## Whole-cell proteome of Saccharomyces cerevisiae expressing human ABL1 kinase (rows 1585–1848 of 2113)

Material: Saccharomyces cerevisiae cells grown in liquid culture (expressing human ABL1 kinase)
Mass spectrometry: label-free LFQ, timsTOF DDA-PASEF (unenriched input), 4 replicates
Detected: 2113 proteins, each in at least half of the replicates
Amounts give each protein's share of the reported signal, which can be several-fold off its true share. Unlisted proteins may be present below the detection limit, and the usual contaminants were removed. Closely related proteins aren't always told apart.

1585. GAL11 Mediator of RNA polymerase II transcription subunit 15 [P19659] — 35 ppm, seen in 3 of 4
1586. NUP170 Nucleoporin NUP170 [P38181] — 35 ppm, seen in 3 of 4
1587. RPL43B/RPL43A Large ribosomal subunit protein eL43B [P0CX26] — 35 ppm
1588. STE11 Serine/threonine-protein kinase STE11 [P23561] — 35 ppm
1589. LOA1 Lysophosphatidic acid:oleoyl-CoA acyltransferase 1 [Q06508] — 35 ppm, seen in 2 of 4
1590. PAI3 Protease A inhibitor 3 [P01094] — 35 ppm, seen in 2 of 4
1591. SHE3 SWI5-dependent HO expression protein 3 [P38272] — 34 ppm
1592. ENT4 Epsin-4 [Q07872] — 34 ppm
1593. MIX14 Mitochondrial intermembrane space cysteine motif-containing protein MIX14 [Q04341] — 34 ppm, seen in 2 of 4
1594. DBP1 ATP-dependent RNA helicase DBP1 [P24784] — 34 ppm, seen in 3 of 4
1595. YKR070W Mitochondrial hydrolase YKR070W [P36151] — 34 ppm, seen in 3 of 4
1596. YER079W Uncharacterized protein YER079W [P40052] — 34 ppm, seen in 3 of 4
1597. CDC21 Thymidylate synthase [P06785] — 34 ppm, seen in 3 of 4
1598. UBC8 Ubiquitin-conjugating enzyme E2-24 kDa [P28263] — 34 ppm, seen in 3 of 4
1599. RXT2 Transcriptional regulatory protein RXT2 [P38255] — 34 ppm, seen in 3 of 4
1600. FMP10 Uncharacterized mitochondrial membrane protein FMP10 [P40098] — 34 ppm, seen in 3 of 4
1601. KRI1 Protein KRI1 [P42846] — 34 ppm, seen in 3 of 4
1602. CET1 mRNA-capping enzyme subunit beta [O13297] — 34 ppm, seen in 2 of 4
1603. UTP22 U3 small nucleolar RNA-associated protein 22 [P53254] — 34 ppm, seen in 3 of 4
1604. NUP188 Nucleoporin NUP188 [P52593] — 33 ppm, seen in 3 of 4
1605. TGL3 Triacylglycerol lipase 3 [P40308] — 33 ppm, seen in 3 of 4
1606. OTU2 OTU domain-containing protein 2 [P38747] — 33 ppm
1607. VHS2 Protein VHS2 [P40463] — 33 ppm, seen in 3 of 4
1608. MSN5 Protein MSN5 [P52918] — 33 ppm
1609. PIR1 Cell wall mannoprotein PIR1 [Q03178] — 33 ppm, seen in 2 of 4
1610. RAT1 5'-3' exoribonuclease 2 [Q02792] — 33 ppm, seen in 3 of 4
1611. MSH2 DNA mismatch repair protein MSH2 [P25847] — 33 ppm, seen in 3 of 4
1612. UTP25 U3 small nucleolar RNA-associated protein 25 [P40498] — 33 ppm
1613. RUP1 UBA domain-containing protein RUP1 [Q12242] — 33 ppm, seen in 3 of 4
1614. YOR131C Uncharacterized hydrolase YOR131C [Q12486] — 33 ppm, seen in 3 of 4
1615. VPS52 Vacuolar protein sorting-associated protein 52 [P39904] — 33 ppm, seen in 3 of 4
1616. IPI3 Pre-rRNA-processing protein IPI3 [P53877] — 32 ppm
1617. ENT1 Epsin-1 [Q12518] — 32 ppm, seen in 3 of 4
1618. RQC1 Ribosome quality control complex subunit 1 [Q05468] — 32 ppm, seen in 3 of 4
1619. YGL082W Uncharacterized protein YGL082W [P53155] — 32 ppm, seen in 3 of 4
1620. MON2 Protein MON2 [P48563] — 32 ppm, seen in 3 of 4
1621. NUC1 Mitochondrial nuclease [P08466] — 32 ppm, seen in 2 of 4
1622. SEC66 Translocation protein SEC66 [P33754] — 32 ppm, seen in 3 of 4
1623. UTP9 U3 small nucleolar RNA-associated protein 9 [P38882] — 32 ppm, seen in 2 of 4
1624. NIP7 60S ribosome subunit biogenesis protein NIP7 [Q08962] — 32 ppm, seen in 2 of 4
1625. VTA1 Vacuolar protein sorting-associated protein VTA1 [Q06263] — 32 ppm
1626. CAB4 Phosphopantetheine adenylyltransferase [P53332] — 32 ppm, seen in 3 of 4
1627. SHE4 SWI5-dependent HO expression protein 4 [P51534] — 31 ppm, seen in 3 of 4
1628. XPT1 Xanthine phosphoribosyltransferase 1 [P47165] — 31 ppm, seen in 2 of 4
1629. VPS24 Vacuolar protein-sorting-associated protein 24 [P36095] — 31 ppm, seen in 3 of 4
1630. FAR8 Factor arrest protein 8 [Q05040] — 31 ppm, seen in 3 of 4
1631. THP3 Protein THP3 [Q12049] — 31 ppm, seen in 2 of 4
1632. PRS4 Ribose-phosphate pyrophosphokinase 4 [P38063] — 31 ppm, seen in 3 of 4
1633. CRG1 Probable S-adenosylmethionine-dependent methyltransferase CRG1 [P38892] — 31 ppm, seen in 3 of 4
1634. KOG1 Target of rapamycin complex 1 subunit KOG1 [P38873] — 31 ppm, seen in 3 of 4
1635. PWP2 Periodic tryptophan protein 2 [P25635] — 31 ppm, seen in 2 of 4
1636. VPS13 Intermembrane lipid transfer protein VPS13 [Q07878] — 31 ppm
1637. ATM1 Iron-sulfur clusters transporter ATM1, mitochondrial [P40416] — 31 ppm
1638. DUS1 tRNA-dihydrouridine(16/17) synthase [NAD(P)(+)] [P53759] — 31 ppm, seen in 3 of 4
1639. SOK1 Protein SOK1 [P40317] — 31 ppm, seen in 3 of 4
1640. MAK21 Ribosome biogenesis protein MAK21 [Q12176] — 31 ppm, seen in 3 of 4
1641. YDR476C Uncharacterized protein YDR476C [Q03362] — 31 ppm, seen in 3 of 4
1642. FMP40 Protein adenylyltransferase SelO, mitochondrial [Q08968] — 31 ppm, seen in 3 of 4
1643. ASF1 Histone chaperone ASF1 [P32447] — 30 ppm, seen in 3 of 4
1644. HBN1 Putative nitroreductase HBN1 [Q96VH4] — 30 ppm, seen in 2 of 4
1645. NUP42 Nucleoporin NUP42 [P49686] — 30 ppm, seen in 3 of 4
1646. NOC3 Nucleolar complex-associated protein 3 [Q07896] — 30 ppm
1647. FYV6 Protein FYV6 [P53913] — 30 ppm, seen in 2 of 4
1648. SPG4 Stationary phase protein 4 [Q04438] — 30 ppm
1649. SEH1 Nucleoporin SEH1 [P53011] — 30 ppm, seen in 2 of 4
1650. PHO85 Cyclin-dependent protein kinase PHO85 [P17157] — 30 ppm, seen in 3 of 4
1651. ECM29 Proteasome component ECM29 [P38737] — 30 ppm, seen in 3 of 4
1652. PRO2 Gamma-glutamyl phosphate reductase [P54885] — 30 ppm, seen in 3 of 4
1653. ATG42 Vacuolar serine-type carboxypeptidase ATG42 [P38109] — 30 ppm, seen in 3 of 4
1654. YIM1 Protein YIM1 [P28625] — 30 ppm, seen in 2 of 4
1655. ADR1 Regulatory protein ADR1 [P07248] — 30 ppm, seen in 3 of 4
1656. PRM15 Phosphoribomutase [Q03262] — 30 ppm, seen in 2 of 4
1657. GOS1 Golgi SNAP receptor complex member 1 [P38736] — 30 ppm
1658. HBT1 Protein HBT1 [Q07653] — 29 ppm, seen in 3 of 4
1659. NOC2 Nucleolar complex protein 2 [P39744] — 29 ppm, seen in 2 of 4
1660. DAD3 DASH complex subunit DAD3 [P69850] — 29 ppm, seen in 2 of 4
1661. MCY1 Putative mitochondrial cysteine synthase [P53206] — 29 ppm, seen in 2 of 4
1662. ATG20 Autophagy-related protein 20 [Q07528] — 29 ppm, seen in 2 of 4
1663. UMP1 Proteasome maturation factor UMP1 [P38293] — 29 ppm, seen in 2 of 4
1664. MHF1 Inner kinetochore subunit MHF1 [Q3E835] — 29 ppm, seen in 2 of 4
1665. MRPL4 Large ribosomal subunit protein uL29m [P36517] — 29 ppm, seen in 3 of 4
1666. VTC4 Vacuolar transporter chaperone complex subunit 4 [P47075] — 29 ppm, seen in 3 of 4
1667. ODC2 Mitochondrial 2-oxodicarboxylate carrier 2 [Q99297] — 29 ppm, seen in 2 of 4
1668. RAD50 DNA repair protein RAD50 [P12753] — 29 ppm
1669. SMD3 Small nuclear ribonucleoprotein Sm D3 [P43321] — 29 ppm, seen in 2 of 4
1670. FAD1 Flavin adenine dinucleotide synthase [P38913] — 29 ppm
1671. SCW11 Probable family 17 glucosidase SCW11 [P53189] — 29 ppm, seen in 2 of 4
1672. MNP1 Large ribosomal subunit protein bL12m [P53163] — 29 ppm, seen in 3 of 4
1673. NUP100 Nucleoporin NUP100/NSP100 [Q02629] — 29 ppm
1674. LST8 Target of rapamycin complex subunit LST8 [P41318] — 29 ppm, seen in 3 of 4
1675. ATP17 ATP synthase subunit f, mitochondrial [Q06405] — 29 ppm, seen in 2 of 4
1676. YOR289W Uncharacterized protein YOR289W [Q12012] — 29 ppm, seen in 2 of 4
1677. EBS1 Nonsense-mediated mRNA decay factor EBS1 [Q03466] — 28 ppm, seen in 3 of 4
1678. NUP82 Nucleoporin NUP82 [P40368] — 28 ppm, seen in 3 of 4
1679. ORT1 Mitochondrial ornithine transporter 1 [Q12375] — 28 ppm, seen in 2 of 4
1680. CRC1 Mitochondrial carnitine carrier [Q12289] — 28 ppm, seen in 2 of 4
1681. AMD1 AMP deaminase [P15274] — 28 ppm, seen in 3 of 4
1682. WBP1 Dolichyl-diphosphooligosaccharide--protein glycosyltransferase subunit WBP1 [P33767] — 28 ppm, seen in 2 of 4
1683. EMC2 ER membrane protein complex subunit 2 [P47133] — 28 ppm, seen in 2 of 4
1684. APE4 Aspartyl aminopeptidase 4 [P38821] — 28 ppm
1685. ERG11 Lanosterol 14-alpha demethylase CYP51 [P10614] — 28 ppm, seen in 2 of 4
1686. VHS3 Phosphopantothenoylcysteine decarboxylase subunit VHS3 [Q08438] — 28 ppm
1687. UBA4 Adenylyltransferase and sulfurtransferase UBA4 [P38820] — 28 ppm, seen in 2 of 4
1688. RIB1 GTP cyclohydrolase-2 [P38066] — 28 ppm, seen in 3 of 4
1689. PXL1 Paxillin-like protein 1 [P36166] — 28 ppm, seen in 2 of 4
1690. SEC12 Guanine nucleotide-exchange factor SEC12 [P11655] — 28 ppm, seen in 3 of 4
1691. PSY4 Serine/threonine-protein phosphatase 4 regulatory subunit 2 [P38193] — 28 ppm
1692. YNL040W Putative alanyl-tRNA editing protein alaX [P53960] — 28 ppm, seen in 3 of 4
1693. RTK1 Probable serine/threonine-protein kinase RTK1 [Q12100] — 28 ppm, seen in 2 of 4
1694. BRE5 UBP3-associated protein BRE5 [P53741] — 27 ppm
1695. TOR1 Serine/threonine-protein kinase TOR1 [P35169] — 27 ppm, seen in 2 of 4
1696. HPR1 THO complex subunit HPR1 [P17629] — 27 ppm, seen in 3 of 4
1697. SPC24 Kinetochore protein SPC24 [Q04477] — 27 ppm, seen in 3 of 4
1698. KRE2 Glycolipid 2-alpha-mannosyltransferase [P27809] — 27 ppm, seen in 3 of 4
1699. SFT2 Protein transport protein SFT2 [P38166] — 27 ppm, seen in 2 of 4
1700. GPM2 Phosphoglycerate mutase 2 [Q12008] — 27 ppm
1701. SIP5 Protein SIP5 [P40210] — 27 ppm, seen in 2 of 4
1702. NOP13 Nucleolar protein 13 [P53883] — 27 ppm, seen in 2 of 4
1703. MAD1 Spindle assembly checkpoint component MAD1 [P40957] — 27 ppm
1704. SYH1 SMY2 homolog 2 [Q02875] — 27 ppm, seen in 3 of 4
1705. MRD1 Multiple RNA-binding domain-containing protein 1 [Q06106] — 27 ppm
1706. KSS1 Mitogen-activated protein kinase KSS1 [P14681] — 27 ppm, seen in 2 of 4
1707. SDO1 Ribosome maturation protein SDO1 [Q07953] — 27 ppm, seen in 3 of 4
1708. MSN4 Zinc finger protein MSN4 [P33749] — 26 ppm, seen in 3 of 4
1709. TOM71 Protein TOM71 [P38825] — 26 ppm, seen in 3 of 4
1710. GCD1 Translation initiation factor eIF2B subunit gamma [P09032] — 26 ppm, seen in 2 of 4
1711. EPS1 ER-retained PMA1-suppressing protein 1 [P40557] — 26 ppm, seen in 3 of 4
1712. MYO4 Myosin-4 [P32492] — 26 ppm, seen in 3 of 4
1713. SIL1 Nucleotide exchange factor SIL1 [Q08199] — 26 ppm, seen in 2 of 4
1714. IMO32 Probable alcohol acetyltransferase [P53219] — 26 ppm, seen in 2 of 4
1715. TIP41 Type 2A phosphatase activator TIP41 [Q12199] — 26 ppm, seen in 3 of 4
1716. KCS1 Inositol hexakisphosphate kinase 1 [Q12494] — 26 ppm
1717. YAP1802 Clathrin coat assembly protein AP180B [P53309] — 26 ppm, seen in 2 of 4
1718. PUF4 Pumilio homology domain family member 4 [P25339] — 26 ppm, seen in 2 of 4
1719. FIP1 Pre-mRNA polyadenylation factor FIP1 [P45976] — 26 ppm, seen in 3 of 4
1720. SKG1 Suppressor of lethality of KEX2 GAS1 double null mutant protein 1 [P36169] — 26 ppm
1721. NOP14 Nucleolar complex protein 14 [Q99207] — 26 ppm, seen in 3 of 4
1722. MCA1 Metacaspase-1 [Q08601] — 26 ppm, seen in 2 of 4
1723. RCF2 Respiratory supercomplex factor 2, mitochondrial [P53721] — 26 ppm
1724. MET8 Siroheme biosynthesis protein MET8 [P15807] — 26 ppm, seen in 3 of 4
1725. NMD3 60S ribosomal export protein NMD3 [P38861] — 25 ppm, seen in 3 of 4
1726. PIR3 Cell wall mannoprotein PIR3 [Q03180] — 25 ppm, seen in 3 of 4
1727. PTC1 Protein phosphatase 2C homolog 1 [P35182] — 25 ppm, seen in 2 of 4
1728. SDH7 Succinate dehydrogenase assembly factor 3, mitochondrial [Q04401] — 25 ppm, seen in 2 of 4
1729. CDC42 Cell division control protein 42 [P19073] — 25 ppm, seen in 2 of 4
1730. COX14 Cytochrome c oxidase assembly protein COX14 [P39103] — 25 ppm, seen in 2 of 4
1731. TRM9 tRNA (carboxymethyluridine(34)-5-O)-methyltransferase [P49957] — 25 ppm, seen in 3 of 4
1732. SOF1 Protein SOF1 [P33750] — 25 ppm, seen in 3 of 4
1733. PFF1 Vacuolar membrane protease [P38244] — 25 ppm, seen in 2 of 4
1734. YGP1 Protein YGP1 [P38616] — 25 ppm, seen in 2 of 4
1735. RPC31 DNA-directed RNA polymerase III subunit RPC7 [P17890] — 25 ppm
1736. DAD2 DASH complex subunit DAD2 [P36162] — 25 ppm, seen in 3 of 4
1737. GAP1 General amino-acid permease GAP1 [P19145] — 24 ppm, seen in 2 of 4
1738. ESF1 Pre-rRNA-processing protein ESF1 [Q06344] — 24 ppm, seen in 3 of 4
1739. YIL002W-A Uncharacterized protein YIL002W-A [Q3E7Z5] — 24 ppm, seen in 2 of 4
1740. HHO1 Histone H1 [P53551] — 24 ppm
1741. PEP1 Vacuolar protein sorting/targeting protein VPS10 [P32319] — 24 ppm, seen in 2 of 4
1742. MRPL3 Large ribosomal subunit protein mL44 [P36516] — 24 ppm, seen in 2 of 4
1743. MFT1 THO complex subunit MFT1 [P33441] — 24 ppm, seen in 2 of 4
1744. SNF12 Transcription regulatory protein SNF12 [P53628] — 24 ppm, seen in 3 of 4
1745. HAT1 Histone acetyltransferase type B catalytic subunit [Q12341] — 24 ppm
1746. YLR173W Putative uncharacterized protein YLR173W [Q06247] — 24 ppm, seen in 3 of 4
1747. ASK1 DASH complex subunit ASK1 [P35734] — 24 ppm, seen in 3 of 4
1748. TAE1 Alpha N-terminal protein methyltransferase 1 [P38340] — 24 ppm, seen in 2 of 4
1749. SRP21 Signal recognition particle subunit SRP21 [P32342] — 24 ppm, seen in 2 of 4
1750. KIC1 Serine/threonine-protein kinase KIC1 [P38692] — 24 ppm, seen in 3 of 4
1751. UBC7 Ubiquitin-conjugating enzyme E2 7 [Q02159] — 24 ppm, seen in 2 of 4
1752. APM1 AP-1 complex subunit mu-1-I [Q00776] — 24 ppm, seen in 3 of 4
1753. KIN2 Serine/threonine-protein kinase KIN2 [P13186] — 24 ppm, seen in 3 of 4
1754. SSN2 Mediator of RNA polymerase II transcription subunit 13 [P38931] — 24 ppm
1755. NUP1 Nucleoporin NUP1 [P20676] — 24 ppm, seen in 2 of 4
1756. RSC4 Chromatin structure-remodeling complex subunit RSC4 [Q02206] — 23 ppm
1757. CPR2 Peptidyl-prolyl cis-trans isomerase B [P23285] — 23 ppm, seen in 2 of 4
1758. YRB30 Ran-specific GTPase-activating protein 30 [P53107] — 23 ppm, seen in 3 of 4
1759. AIM24 Altered inheritance of mitochondria protein 24, mitochondrial [P47127] — 23 ppm, seen in 2 of 4
1760. YDL144C Uncharacterized protein YDL144C [Q07589] — 23 ppm, seen in 2 of 4
1761. MRPL20 Large ribosomal subunit protein mL58 [P22354] — 23 ppm, seen in 3 of 4
1762. TY1B-PR1 Transposon Ty1-PR1 Gag-Pol polyprotein [P0C2I9] — 23 ppm, seen in 2 of 4
1763. ROY1 Non-SCF-type F-box protein ROY1 [Q04847] — 23 ppm, seen in 3 of 4
1764. PEP12 Syntaxin PEP12 [P32854] — 23 ppm, seen in 3 of 4
1765. VPS64 Vacuolar protein sorting-associated protein 64 [Q03944] — 23 ppm, seen in 2 of 4
1766. LEU9 2-isopropylmalate synthase 2, mitochondrial [Q12166] — 23 ppm, seen in 2 of 4
1767. SRM1 Guanine nucleotide exchange factor SRM1 [P21827] — 23 ppm
1768. EMC4 ER membrane protein complex subunit 4 [P53073] — 23 ppm, seen in 2 of 4
1769. EGO2 Protein EGO2 [Q3E830] — 23 ppm, seen in 2 of 4
1770. YKL069W Free methionine-R-sulfoxide reductase [P36088] — 23 ppm, seen in 2 of 4
1771. COG4 Conserved oligomeric Golgi complex subunit 4 [Q06096] — 23 ppm, seen in 3 of 4
1772. CWC27 Peptidyl-prolyl isomerase CWC27 [Q02770] — 22 ppm, seen in 2 of 4
1773. YPL247C WD repeat-containing protein YPL247C [Q12523] — 22 ppm, seen in 2 of 4
1774. MDV1 Mitochondrial division protein 1 [P47025] — 22 ppm
1775. DPH5 Diphthine methyl ester synthase [P32469] — 22 ppm, seen in 2 of 4
1776. GLO1 Glyoxalase I [P50107] — 22 ppm, seen in 2 of 4
1777. SPE2 S-adenosylmethionine decarboxylase proenzyme [P21182] — 22 ppm, seen in 2 of 4
1778. CIT3 Citrate synthase 3, mitochondrial [P43635] — 22 ppm, seen in 2 of 4
1779. IAH1 Isoamyl acetate-hydrolyzing esterase [P41734] — 22 ppm, seen in 2 of 4
1780. SEC61 Protein transport protein SEC61 [P32915] — 22 ppm, seen in 2 of 4
1781. HEH2 Inner nuclear membrane protein HEH2 [Q03281] — 22 ppm, seen in 3 of 4
1782. PTP1 Tyrosine-protein phosphatase 1 [P25044] — 22 ppm, seen in 3 of 4
1783. PMT6 Dolichyl-phosphate-mannose--protein mannosyltransferase 6 [P42934] — 22 ppm, seen in 3 of 4
1784. IXR1 Intrastrand cross-link recognition protein [P33417] — 22 ppm, seen in 2 of 4
1785. MRH1 Protein MRH1 [Q12117] — 22 ppm, seen in 2 of 4
1786. HSH155 U2 snRNP component HSH155 [P49955] — 21 ppm, seen in 3 of 4
1787. PUP1 Proteasome subunit beta type-2 [P25043] — 21 ppm, seen in 2 of 4
1788. SRB6 Mediator of RNA polymerase II transcription subunit 22 [P32570] — 21 ppm, seen in 2 of 4
1789. ARL3 ADP-ribosylation factor-like protein 3 [Q02804] — 21 ppm, seen in 3 of 4
1790. DUT1 Deoxyuridine 5'-triphosphate nucleotidohydrolase [P33317] — 21 ppm, seen in 2 of 4
1791. CMK1 Calcium/calmodulin-dependent protein kinase I [P27466] — 21 ppm, seen in 2 of 4
1792. SPC2 Signal peptidase complex subunit 2 [Q04969] — 21 ppm, seen in 2 of 4
1793. UFD4 Ubiquitin fusion degradation protein 4 [P33202] — 21 ppm, seen in 2 of 4
1794. NOP8 60S ribosome subunit biogenesis protein NOP8 [Q08287] — 21 ppm, seen in 2 of 4
1795. YOP1 Protein YOP1 [Q12402] — 21 ppm, seen in 2 of 4
1796. TAP42 Type 2A phosphatase-associated protein 42 [Q04372] — 21 ppm, seen in 2 of 4
1797. ELO3 Fatty acid elongase 3 [P40319] — 20 ppm, seen in 2 of 4
1798. PRM5 Pheromone-regulated membrane protein 5 [P40476] — 20 ppm, seen in 2 of 4
1799. SRX1 Sulfiredoxin [P36077] — 20 ppm, seen in 2 of 4
1800. TFA1 Transcription initiation factor IIE subunit alpha [P36100] — 20 ppm, seen in 3 of 4
1801. QCR6 Cytochrome b-c1 complex subunit 6, mitochondrial [P00127] — 20 ppm
1802. TED1 Protein TED1 [P40533] — 20 ppm, seen in 2 of 4
1803. GCN2 eIF-2-alpha kinase GCN2 [P15442] — 20 ppm, seen in 3 of 4
1804. FCY1 Cytosine deaminase [Q12178] — 20 ppm, seen in 2 of 4
1805. YGR126W Uncharacterized protein YGR126W [P53274] — 20 ppm, seen in 3 of 4
1806. EMC5 ER membrane protein complex subunit 5 [P40540] — 20 ppm, seen in 2 of 4
1807. MRPL7 Large ribosomal subunit protein uL5m [P36519] — 19 ppm, seen in 2 of 4
1808. BNA6 Nicotinate-nucleotide pyrophosphorylase [carboxylating] [P43619] — 19 ppm, seen in 2 of 4
1809. LSG1 Large subunit GTPase 1 [P53145] — 19 ppm, seen in 3 of 4
1810. SPC110 Spindle pole body component 110 [P32380] — 19 ppm, seen in 2 of 4
1811. TAZ1 Tafazzin [Q06510] — 19 ppm, seen in 2 of 4
1812. BOI1 BEM1-interacting protein 1 [P38041] — 19 ppm
1813. MED11 Mediator of RNA polymerase II transcription subunit 11 [Q99278] — 19 ppm, seen in 3 of 4
1814. GCG1 Glutathione-specific gamma-glutamylcyclotransferase [P32656] — 19 ppm, seen in 2 of 4
1815. UBP10 Ubiquitin carboxyl-terminal hydrolase 10 [P53874] — 19 ppm, seen in 3 of 4
1816. IGD1 Inhibitor of glycogen debranching 1 [P43598] — 19 ppm, seen in 2 of 4
1817. SNF1 Carbon catabolite-derepressing protein kinase [P06782] — 19 ppm, seen in 2 of 4
1818. SAF1 SCF-associated factor 1 [P38352] — 19 ppm, seen in 2 of 4
1819. RPC37 DNA-directed RNA polymerase III subunit RPC5 [P36121] — 19 ppm, seen in 2 of 4
1820. HIR2 Protein HIR2 [P32480] — 19 ppm, seen in 2 of 4
1821. TDA3 Putative oxidoreductase TDA3 [P38758] — 19 ppm, seen in 2 of 4
1822. OYE3 NADPH dehydrogenase 3 [P41816] — 18 ppm, seen in 2 of 4
1823. ABZ2 Aminodeoxychorismate lyase [Q03266] — 18 ppm, seen in 2 of 4
1824. VMA22 Vacuolar ATPase assembly protein VMA22 [P38784] — 18 ppm, seen in 2 of 4
1825. CBC2 Nuclear cap-binding protein subunit 2 [Q08920] — 18 ppm, seen in 2 of 4
1826. COG8 Conserved oligomeric Golgi complex subunit 8 [Q04632] — 18 ppm, seen in 3 of 4
1827. ARG2 Amino-acid acetyltransferase, mitochondrial [P40360] — 18 ppm, seen in 2 of 4
1828. LSB1 LAS seventeen-binding protein 1 [P53281] — 18 ppm, seen in 2 of 4
1829. MCM5 Minichromosome maintenance protein 5 [P29496] — 18 ppm, seen in 2 of 4
1830. MET1 Uroporphyrinogen-III C-methyltransferase [P36150] — 18 ppm, seen in 2 of 4
1831. MRP4 Small ribosomal subunit protein uS2m [P32902] — 18 ppm, seen in 2 of 4
1832. MAK5 ATP-dependent RNA helicase MAK5 [P38112] — 18 ppm, seen in 2 of 4
1833. FMP32 Protein FMP32, mitochondrial [P43557] — 18 ppm, seen in 2 of 4
1834. TDA7 Topoisomerase I damage affected protein 7 [P53882] — 18 ppm, seen in 3 of 4
1835. DUG2 Probable di- and tripeptidase DUG2 [P38149] — 18 ppm
1836. NOP53 Ribosome biogenesis protein NOP53 [Q12080] — 18 ppm, seen in 2 of 4
1837. YVH1 Tyrosine-protein phosphatase YVH1 [Q02256] — 18 ppm, seen in 3 of 4
1838. LEC1 PX domain-containing protein LEC1 [Q06839] — 18 ppm, seen in 2 of 4
1839. APM3 AP-3 complex subunit mu [P38153] — 18 ppm, seen in 2 of 4
1840. SPC19 DASH complex subunit SPC19 [Q03954] — 18 ppm, seen in 3 of 4
1841. SEC10 Exocyst complex component SEC10 [Q06245] — 18 ppm, seen in 3 of 4
1842. GIP3 GLC7-interacting protein 3 [Q03016] — 18 ppm, seen in 2 of 4
1843. UBP12 Ubiquitin carboxyl-terminal hydrolase 12 [P39538] — 17 ppm, seen in 2 of 4
1844. SEG1 Eisosome protein SEG1 [Q04279] — 17 ppm, seen in 2 of 4
1845. SAP185 SIT4-associating protein SAP185 [P40856] — 17 ppm, seen in 2 of 4
1846. ABD1 mRNA cap guanine-N(7) methyltransferase [P32783] — 17 ppm, seen in 2 of 4
1847. SWI3 SWI/SNF complex subunit SWI3 [P32591] — 17 ppm, seen in 3 of 4
1848. ALG2 Alpha-1,3/1,6-mannosyltransferase ALG2 [P43636] — 17 ppm, seen in 2 of 4